Sus scrofa TRIM2, Tripartite motif-containing protein 2 [A0A8W4F9B9]

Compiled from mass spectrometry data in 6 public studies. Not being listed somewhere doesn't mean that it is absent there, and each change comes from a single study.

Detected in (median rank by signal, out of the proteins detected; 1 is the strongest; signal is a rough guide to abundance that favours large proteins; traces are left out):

- caudate nucleus [rank 480 of 5100 (1 study)]
- cerebral cortex [rank 500 of 4600 (1 study)]
- endometrium [rank 3300 of 5100 (1 study)]
- pancreas [rank 3800 of 6500 (2 studies, 3700 to 4000)]
- left ventricle [rank 3400 of 5000 (1 study)]
- lung [rank 3900 of 6100 (1 study)]